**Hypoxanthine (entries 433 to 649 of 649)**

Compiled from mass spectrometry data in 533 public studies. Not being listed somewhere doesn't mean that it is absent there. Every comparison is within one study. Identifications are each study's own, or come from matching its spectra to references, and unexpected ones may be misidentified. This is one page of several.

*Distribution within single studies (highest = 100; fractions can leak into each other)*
Mus musculus: kidney 100, heart 40, liver 25, lung 19
Mus musculus: heart interstitial fluid interstitial fluid 100, kidney interstitial fluid interstitial fluid 92, liver interstitial fluid interstitial fluid 42, lung interstitial fluid interstitial fluid 30

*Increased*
primary astrocytes cultured from brains of postnatal day 1 mice | TNF-alpha and IL-1alpha (24 h) vs vehicle, in wild type | 1.9× (n=6)
primary astrocytes cultured from brains of postnatal day 1 mice | Ent2 knockout vs wild type, both with TNF-alpha, IL-1alpha and Forodesine | 1.6× (n=7)
human BIN-67 ovarian cancer cells | glutamine deprivation (24 h) vs untreated | 5.9× (n=4)
dried blood spots of healthy adult women | after exhaustive exercise vs at rest | 1.9× (n=55)
dried blood spots of healthy adult men | after exhaustive exercise vs at rest | 2.4× (n=66)
blood plasma of adults, non-allergic or grass pollen allergic with profilin sensitization | severe profilin allergy vs non-allergic | 3.3× (n=6)
plasma of young adult volunteers | immediately after 90-minute run vs before run | 2× (n=19)
blood plasma of adult humans | nonalcoholic fatty liver disease vs healthy control | 3× (n=18)
plasma of male Yorkshire swine | DCBI injury and hemorrhagic shock vs sham, 0 min after end of shock | 3.4× (n=5)
blood plasma of adult women | breast cancer vs healthy control | 2.2× (n=30)
serum of adult male Swiss Webster mice | conventional microbiota vs germ-free | 4.7× (n=3)
serum of adult male mice | 24 h fasted vs fed, both saline-treated | 43× (n=4)
serum of male student race walkers | immediately after race walking vs before exercise | 1.6× (n=19)
serum of male student race-walking athletes | immediately after race walk vs before race walk | 1.7× (n=19)
bone marrow-derived macrophages from mice | LPS + IFN-gamma (18 h) vs untreated, in wild-type cells | 7.1× (n=4)
bone marrow-derived macrophages from mice | LPS + IFN-gamma (18 h) vs untreated, in Hif1a knockout cells | 7.6× (n=4)
bone marrow-derived macrophages from mice, cultured with L929-conditioned medium | LPS priming and ATP stimulation vs untreated | 120× (n=4)
human BT-474 breast cancer cells (intracellular metabolites) | 1 uM Fasnall vs untreated | 12× (n=3)
human BT-474 breast cancer cells (intracellular metabolites) | 5 uM Fasnall vs untreated | 20× (n=3)
human BT-474 breast cancer cells (intracellular metabolites) | 40 uM Fasnall vs untreated | 170× (n=3)
human BT-474 breast cancer cells (intracellular metabolites) | 5 mM dimethylmalonate vs untreated | 8.7× (n=3)
human BT-474 breast cancer cells (intracellular metabolites) | 40 uM Fasnall plus 5 mM dimethylmalonate vs 40 uM Fasnall alone | 2× (n=3)
CD4+ T cells isolated from spleens of Fbxo7 LacZ mice and activated in culture with anti-CD3 and anti-CD28 | Fbxo7 LacZ/LacZ mutant vs wild type, both activated for 48 h | 2.2× (n=6)
activated splenic naive CD8+ T cells from male C57BL/6J mice, cultured with anti-CD3, anti-CD28 and IL-2 for 24 h | G6pd knockout vs G6pd control | 49× (n=3)
activated splenic CD8+ T cells from mice, cultured 24 h with anti-CD3, anti-CD28 and IL-2 | Pgd knockout vs Pgd flox/flox control | 16× (n=3)
cecal content of cefoperazone-treated adult C57BL/6 mice | 24 h after C. difficile challenge vs before challenge | 1.7× (n=7)
cecal contents of adult male Swiss Webster mice | six-member bacterial community vs germ-free | 1.5× (n=9)
cecal contents of adult male Swiss Webster mice | conventional microbiota vs germ-free | 39× (n=3)
cecum content of 12-week-old mice | simplified microbiota colonization vs germ-free | 5.6× (n=8)
cecum content of 12-week-old mice | SPF microbiota colonization vs germ-free | 9.3× (n=7)
cerebrospinal fluid of young adult volunteers | 60 min after 90-min endurance run vs before run | 2.2× (n=19)
cerebrospinal fluid of HIV-negative adults undergoing lumbar puncture for suspected meningitis | bacterial meningitis vs non-infectious controls | 2.7× (n=43)
intracellular metabolites of Sinorhizobium meliloti Rm2011 cells grown in M9 minimal medium with sucrose | pSymB deletion vs wild type | 7× (n=5)
intracellular metabolites of Sinorhizobium meliloti Rm2011 cells grown in M9 minimal medium with sucrose | pSymA and pSymB double deletion vs wild type | 6.1× (n=5)
cells of Staphylococcus aureus hVISA strain MM66 | VISA mutant 2 vs parent strain MM66 | quantified only in VISA2 (n=3)
cells of Staphylococcus aureus hVISA strain MM66 | VISA mutant 3 vs parent strain MM66 | quantified only in VISA3 (n=3)
Saccharomyces cerevisiae cells grown in YPAD medium | rapamycin vs DMSO, wild-type | 4.9× (n=4)
Saccharomyces cerevisiae cells grown in YPAD medium | rapamycin vs DMSO, gem1 knockout | 3.3× (n=4)
spent medium from axenic Phaeodactylum tricornutum cultures | 12 days vs 0 days after inoculation | 70× (n=4)
culture supernatant of Clostridium innocuum grown anaerobically in modified BHI broth vs uninoculated modified BHI broth processed like culture supernatants | Clostridium innocuum culture vs uninoculated medium | 1.9× (n=4)
culture supernatant of Enterococcus faecalis grown anaerobically in modified BHI broth vs uninoculated modified BHI broth processed like culture supernatants | Enterococcus faecalis culture vs uninoculated medium | 2× (n=4)
culture supernatant of Bifidobacterium animalis grown anaerobically in modified BHI broth vs uninoculated modified BHI broth processed like culture supernatants | Bifidobacterium animalis culture vs uninoculated medium | 3× (n=4)
culture supernatant of Flavonifractor plautii grown anaerobically in modified BHI broth vs uninoculated modified BHI broth processed like culture supernatants | Flavonifractor plautii culture vs uninoculated medium | 4.2× (n=4)
Veillonella parvula cells grown anaerobically in SK medium | lactate plus nitrate vs lactate alone | 2.5× (n=3)
spent culture medium of Veillonella parvula SKV38 grown in SK medium with nitrate | xdh mutant vs wild type, no drug | 130× (n=4)
culture supernatant of Eggerthella lenta in defined EDM1 medium | Valencia culture vs uninoculated medium, both with 10 mM acetate at 50 h | 3.9× (n=3)
culture supernatant of Eggerthella lenta in defined EDM1 medium | 10 mM acetate vs 0 mM acetate in Valencia cultures at 50 h | 2.7× (n=3)
met6 knockout Saccharomyces cerevisiae CEN.PK cells | 4 h methionine removal vs 0 h (methionine-supplemented) | 28× (n=3)
met6 knockout Saccharomyces cerevisiae CEN.PK cells | 15 h methionine removal vs 0 h (methionine-supplemented) | 44× (n=3)
culture medium conditioned by mouse non-small-cell lung cancer tumor-derived cell lines | PolG D256A mutant vs wild-type PolG tumor-derived cell lines | 4.6× (n=4)
non-axenic Prochlorococcus MED4 cultures with associated heterotrophic bacteria | high-dose P-SSP7 infection vs no virus, 24 h | 3.3× (n=3)
non-axenic Prochlorococcus MED4 cultures with associated heterotrophic bacteria | high-dose P-SSP7 infection vs no virus, 48 h | 3.7× (n=3)
non-axenic Prochlorococcus MED4 cultures with associated heterotrophic bacteria | low-dose P-SSP7 infection vs no virus, 36 h | 3.3× (n=3)
lineage-depleted erythroid progenitor cells from E14.5 mouse fetal liver, expanded in culture | inosine (48 h) vs vehicle | 25× (n=3)
lineage-depleted erythroid progenitor cells from E14.5 mouse fetal liver, expanded in culture | SHIN1 plus inosine vs SHIN1 alone (48 h) | 42× (n=3)
feces of adult male Swiss Webster mice | conventional microbiota vs germ-free | 22× (n=3)
feces of adult male Swiss Webster mice | Clostridium sporogenes mono-colonization vs germ-free | 2.3× (n=4)
feces of adult male Swiss Webster mice | Citrobacter portucalensis mono-colonization vs germ-free | 2.7× (n=8)
stool of people with primary Clostridioides difficile infection | week 2 vs week 1 after diagnosis | 1.8× (n=46)
stool of people with primary Clostridioides difficile infection | week 4 vs week 1 after diagnosis | 2× (n=36)
feces of infants and young children | age 24 months vs birth | 4.6× (n=40)
feces of infants and young children | age 2 months vs birth | 4.1× (n=40)
feces of infants and young children | age 6 months vs birth | 5.2× (n=40)
feces of adult C57BL/6 mice | Altered Schaedler Flora colonization vs germ-free | 2.6× (n=7)
feces of adult C57BL/6 mice | specific-pathogen-free microbiota vs germ-free | 4.4× (n=6)
galea homogenate supernatant from C57BL/6J mice with S. aureus craniotomy infection | day 14 vs day 3 post-infection | 2.1× (n=5)
gastrocnemius muscle of 11-week-old male C57BL/6J mice | 7 days hindlimb immobilization vs control | 1.7× (n=4)
gastrocnemius muscle of 11-week-old male C57BL/6J mice | FoxO1 transgenic vs wild type | 1.8× (n=4)
gastrocnemius muscle of 4-month-old male FoxO1,3,4flox/flox mice | 11-day hindlimb immobilization vs control | 1.9× (n=4)
human HCT-116 colorectal cancer cells, aqueous-phase metabolite extract | hypoxia (2% O2) vs normoxia (21% O2) | 2.5× (n=10)
human HCT-116 colorectal cancer cells, aqueous-phase metabolite extract | anoxia (0.1% O2) vs normoxia (21% O2) | 2.1× (n=10)
heart of male C57BL/6NCrl mice | 24-month-old vs 3-month-old | 1.9× (n=7)
human HOG oligodendroglioma cells expressing empty vector | BAY 2402234 vs DMSO, in empty-vector cells | 2.5× (n=8)
human HOG oligodendroglioma cells expressing IDH1 R132H | BAY 2402234 vs DMSO, in IDH1 R132H cells | 2.8× (n=8)
mouse HY15549 iSNAT2 KPC pancreatic cancer cells (endogenous Slc38a2 deleted, dox-inducible human SLC38A2) | SNAT2 knockout (no doxycycline) vs SNAT2 re-expressed (doxycycline) | 2.9× (n=5)
intestinal epithelial cells from the proximal small intestine of adult Dars2 fl/fl mice | Dars2 knockout vs control, both Dars2 fl/fl mice given tamoxifen | 3.2× (n=8)
human K562 cells | inosine vs vehicle, in 2,000 nM folic acid | 930× (n=3)
human K562 cells | inosine vs vehicle, in 100 nM folic acid | 1000× (n=3)
human adjacent normal kidney tissue from patients with clear cell renal cell carcinoma | warm ischaemia (10-60 min) after resection vs intraoperative in vivo sampling | 5× (n=5)
human Kuramochi ovarian cancer cells adapted to 320 uM olaparib vs human Kuramochi ovarian cancer cells, drug-naive parental | olaparib-resistant (T320) vs drug-naive parental, both off drug | 6.8× (n=3)
liver of adult mice with AAV-mediated hepatocyte Cox10 deletion or floxed controls | Cox10 knockout vs Cox10 floxed control | 2.7× (n=5)
human MDA-MB-453 breast cancer cells cultured with 13C11-tryptophan | TNFα + IL1β vs vehicle, 48 h, attached | 2.2× (n=3)
human MDA-MB-453 breast cancer cells cultured with 13C11-tryptophan | forced suspension vs attached culture, DMSO, 24 h | 3.3× (n=3)
mouse erythroleukemia (MEL) cells | inosine vs vehicle, both in 2,000 nM folic acid | 57× (n=3)
mouse erythroleukemia (MEL) cells | inosine vs vehicle, both in 100 nM folic acid | 170× (n=3)
mouse erythroleukemia (MEL) cells | AICAR (500 nM) vs vehicle, both in 2000 nM folic acid | 110× (n=3)
mouse erythroleukemia (MEL) cells | GF109203X vs vehicle, both at 100 nM folic acid | 3.6× (n=4)
WM3311 human melanoma xenograft tumors in mice | LCT-MCT ketogenic diet vs control diet | 2.2× (n=9)
human NALM6 B-cell acute lymphoblastic leukemia cells | ADDA 5 complex IV inhibitor (24 h) vs vehicle | 1.5× (n=3)
human PC-3 prostate cancer cells | fluid shear stress (10 pulses) vs unsheared suspension control | 4.5× (n=4)
whole pupae of the alfalfa leafcutting bee Megachile rotundata | red-eye pupae vs prepupae | 1.5× (n=20)
filtered water from membrane biofilm reactors degrading CTAB, composite and polypropylene membranes pooled | no added ammonium vs 3 g/L ammonium, both with 160 mg/L CTAB at high oxygen pressure | 5.1× (n=6)
leukodepleted packed red blood cells from healthy adult donors in ACD-A/AS-3 additive solution, cold-stored | 42 days of cold storage vs 1 day | 23× (n=6)
human SEM leukemia cells | BCS with inosine and uridine vs BCS alone | 2.8× (n=3)
human SEM leukemia cells | inosine and uridine vs vehicle | 2.2× (n=3)
small cell lung cancer cells derived from Rb1/Trp53 floxed (RP) mouse tumours | ASCL1-high neuroendocrine floaters vs ASCL1-low non-neuroendocrine stickers | 13× (n=10)
Toxoplasma gondii tachyzoites grown in human myotube cultures and filter-purified | sodium fluoroacetate (500 µM, 3 d) vs solvent control | 7.4× (n=3)
urine of healthy adult men | metformin treatment vs control | 2.2× (n=20)
urine of patients with lung cancer | last week before death vs more than 12 weeks before death | 1.7× (n=26)
uterine fluid of Holstein dairy cows | cows with metritis vs matched cows without metritis, on the day of metritis diagnosis | 2.2× (n=52)
whole Caenorhabditis elegans worms | fasting for 4 hours vs fed ad libitum | 2.5× (n=3)

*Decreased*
mouse 4T1 breast cancer cells | 4T1-SkM subline vs parental 4T1 | 2.1× (n=3)
primary astrocytes cultured from brains of postnatal day 1 mice | Forodesine (2 µM) vs no Forodesine, both with TNF-alpha and IL-1alpha, in Ent2 knockout | 1.7× (n=7)
biofilms of Escherichia coli grown for 72 h in CFA medium | 0.15% MgSO4 vs 0.01% MgSO4 | 5.2× (n=5)
biofilms of Escherichia coli grown for 72 h in CFA medium | 0.25% MgSO4 vs 0.01% MgSO4 | 3.2× (n=5)
biofilms of Escherichia coli grown for 72 h in CFA medium | 0.40% MgSO4 vs 0.01% MgSO4 | 2.6× (n=5)
biofilms of Escherichia coli grown for 72 h in CFA medium | 0.50% MgSO4 vs 0.01% MgSO4 | 3.2× (n=5)
EDTA blood samples from adolescents | 270 min into clamp vs baseline, in PCOS | 2× (n=18)
blood plasma of C57BL/6 mice | aged vs young | quantified only in young (n=5)
serum of patients with advanced renal cell carcinoma | everolimus week 4 vs baseline | 1.6× (n=58)
serum of adult mice | chronic 1% CCl4 vs olive oil control | 35× (n=6)
serum of adult mice | chronic 5% CCl4 vs olive oil control | 40× (n=6)
serum of adult mice | chronic 10% CCl4 vs olive oil control | 51× (n=6)
serum of adult mice | acute 1% CCl4 (single dose) vs olive oil control | 55× (n=6)
serum of adult mice | acute 5% CCl4 (single dose) vs olive oil control | 58× (n=6)
anterior midshaft tibial cortical bone of human female body donors | skeletonised bone after 219-872 days outdoors vs fresh bone before placement | 13× (n=4)
mouse bone marrow-derived macrophages | LPS (24 h) vs untreated, in Nos2 knockout | 7.9× (n=5)
bone marrow-derived macrophages from mice, cultured with L929-conditioned medium | JX06 vs no JX06, both LPS-primed and ATP-stimulated | 1.9× (n=4)
bone marrow-derived macrophages from C57BL/6J mice | IL-4 (20 ng/ml, 16 h) vs untreated, in wild-type | 6× (n=4)
brain of 1-year-old rats | HIP human amylin transgenic vs wild type | 2.2× (n=10)
OT-I CD8+ T cells from mouse spleen and lymph nodes, activated in culture with anti-CD3 and anti-CD28 | GOT1 knockout vs wild type, activated for 24 h | 18× (n=3)
cecal contents of adult C57BL/6 mice | streptomycin treatment vs untreated | 32× (n=4)
cecal contents of 129S1/SvImJ mice | metronidazole vs placebo, both on high-fat diet | 3.3× (n=4)
cecal contents of 129S1/SvImJ mice | vancomycin vs placebo, both on high-fat diet | 13× (n=4)
cecal contents of 129S6/SvEvTac mice | metronidazole vs placebo, both on high-fat diet | 5.9× (n=4)
cecal contents of 129S6/SvEvTac mice | vancomycin vs placebo, both on high-fat diet | 7× (n=4); this study has 2 more such comparisons
luminal contents of the cecum of C57BL/6 mice | amoxicillin vs vehicle | 8.2× (n=6)
cerebellum of male and female C57BL/6NCrl mice | 16 weeks vs 3 weeks old | 2× (n=16)
cerebral cortex of male and female C57BL/6NCrl mice | 16 weeks vs 3 weeks old | 2.1× (n=16)
colon tissue of adult Acod1-/- C57BL/6 mice | Citrobacter rodentium infection vs untreated, in Acod1-/- mice | 3× (n=5)
colon tissue of adult Acod1-/- C57BL/6 mice vs colon tissue of adult wild-type C57BL/6 mice | Acod1 knockout vs wild type, both infected with Citrobacter rodentium | 1.8× (n=5)
luminal contents of the colon of C57BL/6 mice | amoxicillin vs vehicle | 3.4× (n=5)
Salmonella Typhimurium ATCC 14028 cells grown in Luria-Bertani medium | LPM 20 h vs LPM 4 h | 4.6× (n=3)
cultured bloodstream-form Trypanosoma brucei brucei strain 427 cells | MIPS15 (1 µM, 5 h) vs DMSO | 5.2× (n=4)
Saccharomyces cerevisiae cells grown in YPAD medium | concanamycin A vs DMSO, wild-type | 3× (n=4)
Saccharomyces cerevisiae cells grown in SD medium with leucine | concanamycin A vs DMSO, wild-type | 22× (n=3)
Streptococcus gordonii DL1 cells grown in chemically defined medium with 0.2% glucose | 5% D-tagatose vs no D-tagatose, both with 0.2% glucose | 3.6× (n=4)
culture supernatant of Bacteroides caecimuris grown anaerobically in modified BHI broth vs uninoculated modified BHI broth processed like culture supernatants | Bacteroides caecimuris culture vs uninoculated medium | 9.3× (n=4)
culture supernatant of Enterocloster clostridioformis grown anaerobically in modified BHI broth vs uninoculated modified BHI broth processed like culture supernatants | Enterocloster clostridioformis culture vs uninoculated medium | 2800× (n=4)
culture supernatant of Blautia coccoides grown anaerobically in modified BHI broth vs uninoculated modified BHI broth processed like culture supernatants | Blautia coccoides culture vs uninoculated medium | 5.4× (n=4)
SAM1 SAM2 double-knockout Saccharomyces cerevisiae cells (CEN.PK) | 2 h after SAM withdrawal vs 0 h | 15× (n=3)
SAM1 SAM2 double-knockout Saccharomyces cerevisiae cells (CEN.PK) | 4 h after SAM withdrawal vs 0 h | 4.5× (n=3)
SAM1 SAM2 double-knockout Saccharomyces cerevisiae cells (CEN.PK) | 6 h after SAM withdrawal vs 0 h | 2.5× (n=3)
SAM1 SAM2 double-knockout Saccharomyces cerevisiae cells (CEN.PK) | 15 h after SAM withdrawal vs 0 h | 2.4× (n=3)
co-culture of Lentilactobacillus kefiri and Lactobacillus kefiranofaciens cells grown in MRS medium | 37 °C vs 30 °C growth temperature | 1.6× (n=10)
Porphyromonas gingivalis ATCC 33277 cells grown in TSB | curcumin vs untreated, 24 h anaerobic growth in TSB | 1.6× (n=3)
Salmonella enterica cells grown in MOPS-glucose minimal medium | 400 µM H2O2 (30 min) vs untreated | 3.3× (n=5)
culture medium conditioned by activated mouse OT-I CD8+ T cells vs cell culture medium without cells, incubated for 30 h | medium after 30 h of activated T cell culture vs blank medium at 30 h | 16× (n=3)
culture medium conditioned by activated mouse OT-I CD8+ T cells vs cell culture medium without cells, incubated for 48 h | medium after 48 h of activated T cell culture vs blank medium at 48 h | 91× (n=3)
culture medium conditioned by mouse OP9 stromal cells vs DMEM culture medium incubated without cells | stromal cell conditioned medium vs unconditioned medium | 70× (n=5)
complete vascular smooth muscle cell growth medium vs complete vascular smooth muscle cell growth medium, not exposed to cells | medium conditioned 24 h by pulmonary artery smooth muscle cells vs fresh growth medium | 2.3× (n=3)
luminal contents of the distal small intestine of C57BL/6 mice | amoxicillin vs vehicle | 15× (n=6)
lineage-depleted erythroid progenitor cells from E14.5 mouse fetal liver, expanded in culture | SHIN1 (48 h) vs vehicle | 1.6× (n=3)
feces of germ-free C57BL/6 mice | Bacteroides acidifaciens colonization vs germ-free | 3.5× (n=4)
feces of germ-free C57BL/6 mice | Escherichia coli colonization vs germ-free | 14× (n=3)
feces of healthy adult domestic shorthair research cats | clindamycin with synbiotic (end of 21-day treatment) vs baseline | 2.8× (n=7)
stool of healthy adult volunteers | exclusive enteral nutrition diet vs omnivore diet | 3.1× (n=10)
feces of adult male Swiss Webster mice | Bacteroides thetaiotaomicron mono-colonization vs germ-free | 2.7× (n=4)
feces of adult male Swiss Webster mice | Anaerostipes sp. mono-colonization vs germ-free | 1.5× (n=8)
stool of mice | 11 Gy irradiation vs not irradiated, both after saline infusion | 3.4× (n=4)
human HCT-116 colorectal cancer cells | MGB32 (24 h) vs untreated | 2.6× (n=4)
heart tissue of 1-year-old rats | human amylin transgenic (HIP) vs wild type | 2× (n=8)
hearts of young adult (10-week-old) male C57BL/6J mice | LPS (3 mg/kg, 18 h) vs sham control | 1.9× (n=6)
culture supernatant of human HEC-1-A endometrial cancer cells | fabT mutant S. pyogenes (16 h) vs uninoculated | 2.7× (n=3)
Schwann cells derived from human pluripotent stem cells | bupropion vs no drug, both in 30 mM glucose | 2.9× (n=4)
HY19636 mouse pancreatic ductal adenocarcinoma cells | DRP-104 vs untreated | 1.7× (n=3)
human iPSC-derived forebrain excitatory neurons after 4 weeks of maturation | fragile X syndrome vs isogenic control | 2.5× (n=3)
human K562 cells | 1000 nM methotrexate (24 h) vs vehicle | 2.5× (n=10)
human K562 cells cultured in RPMI | 100 nM folic acid vs 2,000 nM folic acid (6 days) | 4.5× (n=4)
kidney of adult mice | cecal ligation and puncture sepsis (24 h) vs sham, both given 12C-serine | 1.5× (n=4)
Fh1 floxed mouse kidney epithelial cells expressing Cas9 | Fh1 knockout vs Fh1 floxed, both with Cas9 only | 2.7× (n=3)
liver of adult male C57BL/6J mice | CDAHFD for 1 week vs standard chow diet | 3.8× (n=6)
liver of adult male C57BL/6J mice | CDAHFD for 4 weeks vs standard chow diet | 3.8× (n=6)
liver of adult male C57BL/6J mice | CDAHFD for 8 weeks vs standard chow diet | 3× (n=6)
liver of adult male C57BL/6J mice | CDAHFD for 12 weeks vs standard chow diet | 3.9× (n=6)
lung tissue of adult male C57BL/6J mice | ozone vs air, both on control water | 17× (n=8)
lung tissue of adult male C57BL/6J mice | ozone vs air, both on antibiotic water | 4.5× (n=7)
lungs of adult female C57BL/6 mice | hyperoxia (>95% O2) vs room air, saline-treated | 1.8× (n=3)
human MDA-MB-231 breast cancer cells | radioresistant vs parental cells | 1.7× (n=5)
human MDA-MB-453 breast cancer cells cultured with 13C11-tryptophan | 10 µM AT-0174 vs DMSO, 48 h, suspension | 2.6× (n=3)
human MDA-MB-468 breast cancer cells | homocysteine medium (48 h) vs methionine medium | 2× (n=4)
mouse erythroleukemia (MEL) cells | SHIN1 (1.25 uM) vs vehicle, both in 2000 nM folic acid | 1.8× (n=3)
mouse erythroleukemia (MEL) cells in culture | 100 nM folic acid for 2 days vs 2,000 nM folic acid | 2.2× (n=4)
mouse erythroleukemia (MEL) cells | 100 nM vs 2000 nM folic acid, both with vehicle | 2.8× (n=4)
WM3000 human melanoma xenograft tumors in mice | LCT-MCT ketogenic diet vs control diet | 2× (n=12)
cytosolic fraction of mouse bone marrow mesenchymal stem cells, cultured | hypoxia vs normoxia | 3× (n=4)
human monocyte-derived macrophages differentiated with M-CSF | Leishmania donovani infection (36 h) vs uninfected | 3.2× (n=5)
primary human pulmonary artery smooth muscle cells grown in culture | idiopathic pulmonary arterial hypertension vs control | 8.9× (n=5)
red blood cells of mice | 8 Gy irradiation vs not irradiated, after saline infusion | 2.5× (n=4)
red blood cells of mice | 8 Gy irradiation vs not irradiated, after iron dextran infusion | 5.6× (n=5)
red blood cells of mice | 11 Gy irradiation vs not irradiated, after iron dextran infusion | 5.8× (n=5)
lower small intestine contents of adult C57BL/6 mice | streptomycin treatment vs untreated | 4.3× (n=4)
son bulbs of field-grown Corydalis yanhusuo | maturity period vs expansion period | 2.3× (n=3)
spleen of mice | 7 Gy irradiation vs not irradiated, both saline-infused | 3.2× (n=4)
spleen of mice | 9 Gy irradiation vs not irradiated, both saline-infused | 3.3× (n=4)
spleen of mice | 10 Gy irradiation vs not irradiated, both saline-infused | 1.9× (n=4)
spleen of mice | 7 Gy irradiation vs not irradiated, both iron-infused | 2.1× (n=5)
spleen of mice | 9 Gy irradiation vs not irradiated, both iron-infused | 2.7× (n=5)
spleen of aged C57BL/6 mice | Berkeley sickle cell disease model vs wild type | 1.6× (n=8)
urine of adult male Swiss Webster mice | conventional microbiota vs germ-free | 1.9× (n=3)
whole stage 41 Xenopus tropicalis tadpoles | human IMPDH2 S160del overexpression vs uninjected | 1.5× (n=5)

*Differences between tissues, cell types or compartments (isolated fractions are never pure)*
Mus musculus blood plasma | portal vein plasma vs cardiac plasma, both on chow diet | 4.5× lower (n=8)
Mus musculus tissue homogenate supernatant | galea vs brain, day 3 post-infection | 8.7× lower (n=5)
Mus musculus | kidney vs liver | 3.9× higher (n=3)
Mus musculus | kidney vs liver | 3.8× higher (n=3)
Mus musculus | kidney vs heart | 1.7× higher (n=8)
Mus musculus | liver vs kidney, both saline-treated | 3.7× lower (n=5)
Mus musculus | liver vs kidney | 4.9× lower (n=3)
Mus musculus | liver vs heart | 1.9× lower (n=8)
Mus musculus interstitial fluid | liver vs heart interstitial fluid | 3.3× lower (n=8)
Mus musculus interstitial fluid | lung vs heart interstitial fluid | 2.4× lower (n=8)
Homo sapiens | CNS vs spleen, on copper replete diet | 2× lower (n=6)
tissue from tumour-bearing Pax7-CreER; p53 floxed; LSL-NrasG12D mice after 4-OHT induction and a 6 h fast | soft tissue sarcoma vs skeletal muscle | 2.3× higher (n=5)
Corydalis yanhusuo | son bulb vs mother bulb, expansion period | 1.9× higher (n=3)
Mus musculus | tumor interstitial fluid vs plasma | 7.5× higher (n=14)